# Whole-cell proteome of human MCF7 breast cancer cells [1-206 of 6595]

Untreated parental MCF7 cells, an estrogen receptor-positive human breast adenocarcinoma line, were lysed whole and profiled. ARID1A is a subunit of the BAF chromatin remodelling complex.

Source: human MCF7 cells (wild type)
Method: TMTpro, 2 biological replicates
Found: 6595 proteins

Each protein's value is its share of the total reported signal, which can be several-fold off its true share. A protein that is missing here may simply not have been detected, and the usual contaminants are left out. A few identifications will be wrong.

AHNAK: 0.79%; HSPD1: 0.55%; FASN: 0.43%; GAPDH: 0.42%; KRT18: 0.35%; PKM: 0.35%; PRKDC: 0.33%; KRT8: 0.32%; DSP: 0.28%; NUMA1: 0.28%; PLEC: 0.25%; HSPA8: 0.24%; GCN1: 0.24%; CLTC: 0.23%; PPIA: 0.23%; FLNB: 0.22%; SPTAN1: 0.22%; EEF2: 0.22%; DYNC1H1: 0.22%; H4C1: 0.2%; IQGAP1: 0.2%; LRPPRC: 0.2%; VCP: 0.2%; H1-5: 0.2%; NCL: 0.19%; ALDOA: 0.19%.
CAND1: 0.18%; PGK1: 0.18%; FKBP4: 0.18%; ENO1: 0.18%; XRCC6: 0.17%; HSP90B1: 0.17%; MYOF: 0.17%; SNRNP200: 0.17%; P4HB: 0.17%; PRDX1: 0.17%; UBA1: 0.17%; FLNA: 0.16%; CFL1: 0.15%; DHX9: 0.15%; SYNE2: 0.15%; YWHAZ: 0.15%; MTHFD1: 0.15%; HSPA5: 0.15%; HSPA9: 0.15%; MDH2: 0.15%; COPA: 0.15%; ATP5F1A: 0.14%; PRPF8: 0.14%; AARS1: 0.14%; ATIC: 0.14%; GTF2I: 0.14%.
HNRNPU: 0.14%; EPRS1: 0.14%; ACTB: 0.14%; XRCC5: 0.14%; HNRNPK: 0.13%; LMNB1: 0.13%; PDIA4: 0.13%; CTSD: 0.13%; RPLP0: 0.13%; TKT: 0.13%; PGD: 0.12%; TPR: 0.12%; SSB: 0.12%; PSME1: 0.12%; PFN1: 0.12%; SF3B3: 0.12%; PRDX6: 0.12%; COPB1: 0.12%; HUWE1: 0.12%; MCM4: 0.12%; NNT: 0.12%; NPM1: 0.12%; SF3B1: 0.12%; SMC1A: 0.12%; TRIM28: 0.11%; MYO1B: 0.11%.
CCT2: 0.11%; RPN1: 0.11%; CSE1L: 0.11%; HNRNPC: 0.11%; EEF1G: 0.11%; G6PD: 0.11%; SPTBN1: 0.11%; HK1: 0.11%; TPI1: 0.11%; CCT5: 0.11%; EEF1A1: 0.11%; TOP2B: 0.11%; EPPK1: 0.11%; PRDX2: 0.11%; IMMT: 0.11%; HYOU1: 0.11%; LMNA: 0.11%; ACLY: 0.1%; RPS3: 0.1%; PARP1: 0.1%; STIP1: 0.1%; HSPB1: 0.1%; LDHA: 0.1%; ARMT1: 0.1%; KPNB1: 0.1%; HNRNPM: 0.1%.
DDB1: 0.1%; ECPAS: 0.1%; CCT7: 0.1%; EFTUD2: 0.1%; PHGDH: 0.1%; PA2G4: 0.099%; ANXA6: 0.098%; TAGLN2: 0.098%; ATP5F1B: 0.097%; NPEPPS: 0.097%; UBR4: 0.097%; SF3B2: 0.097%; RPS2: 0.097%; VDAC2: 0.096%; ACO2: 0.095%; MYO6: 0.095%; EEA1: 0.095%; HADHA: 0.095%; KTN1: 0.095%; RPL4: 0.094%; GOLGB1: 0.094%; SMC3: 0.094%; SMC4: 0.094%; SMC2: 0.094%; XPO5: 0.093%; SYNCRIP: 0.093%.
PSMC3: 0.093%; ECHS1: 0.093%; MSH6: 0.092%; MACF1: 0.091%; HSPA4: 0.091%; COPG1: 0.091%; MYH10: 0.091%; TOP1: 0.09%; CKAP5: 0.09%; DHX15: 0.09%; YWHAE: 0.09%; DDX1: 0.089%; EIF5B: 0.089%; HNRNPR: 0.089%; COMT: 0.088%; PHB1: 0.088%; XPOT: 0.088%; USP5: 0.088%; ESYT1: 0.088%; PDCD6IP: 0.087%; HSD17B4: 0.087%; CAD: 0.087%; GDI2: 0.087%; HSP90AB1: 0.087%; NHERF1: 0.086%; XPO1: 0.086%.
RNPEP: 0.085%; MCCC2: 0.085%; HNRNPA2B1: 0.085%; MKI67: 0.084%; DPP3: 0.084%; PPIB: 0.084%; AHCY: 0.084%; ANXA5: 0.083%; SLC25A24: 0.083%; OLA1: 0.083%; HSP90AA1: 0.082%; PDS5A: 0.082%; CTNNA1: 0.082%; MCM3: 0.082%; HSPA1B: 0.081%; CCT4: 0.081%; SUPT16H: 0.081%; HDLBP: 0.081%; GSTM3: 0.08%; MCM2: 0.08%; HCFC1: 0.08%; LRBA: 0.08%; FBP1: 0.08%; GPD2: 0.08%; DSTN: 0.079%; RRBP1: 0.079%.
OXCT1: 0.078%; ACTN4: 0.078%; RANBP2: 0.078%; USP7: 0.077%; ALDH9A1: 0.077%; GANAB: 0.077%; RPS4X: 0.077%; TXN: 0.076%; CANX: 0.076%; ATP2A2: 0.076%; ILF2: 0.076%; TRIM33: 0.076%; NQO1: 0.076%; PDIA6: 0.076%; POLR2A: 0.076%; IARS2: 0.075%; HNRNPUL2: 0.075%; MDH1: 0.075%; CALR: 0.075%; ILF3: 0.074%; HSPH1: 0.074%; YARS1: 0.074%; PRMT1: 0.074%; PCNA: 0.074%.

Keratins 8 and 18 and desmoplakin rank near the top, which is typical of a luminal epithelial cell. Glycolytic enzymes, fatty acid synthase and chaperones such as HSPD1 and HSPA8 make up much of the rest.